ephx2 (Bifunctional epoxide hydrolase 2) in Danio rerio

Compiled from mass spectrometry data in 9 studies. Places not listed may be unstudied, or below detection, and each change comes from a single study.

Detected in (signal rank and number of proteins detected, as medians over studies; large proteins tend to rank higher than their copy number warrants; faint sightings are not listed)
* liver [no. 480 of 3000 (2 studies, 400 to 560)]
* ventricle [no. 690 of 5000 (1 study)]
* gut [no. 220 of 480 (1 study)]
* atrium [no. 750 of 5300 (1 study)]
* PAC2 cells [no. 900 of 6400 (1 study)]
* larva [no. 1100 of 6000 (1 study)]
* eye [no. 1000 of 2700 (1 study)]
* sperm [no. 1600 of 4700 (1 study)]
* larval trunk [no. 1900 of 5700 (1 study)]

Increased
* day 28 (late stationary phase) vs day 4 (early exponential phase), in zebrafish PAC2 embryonic cell line cultured cells: 2.2-fold (n=3)
* day 18 (early stationary phase) vs day 7 (mid-exponential phase), in zebrafish PAC2 embryonic cell line cultured cells: 2.3-fold (n=3)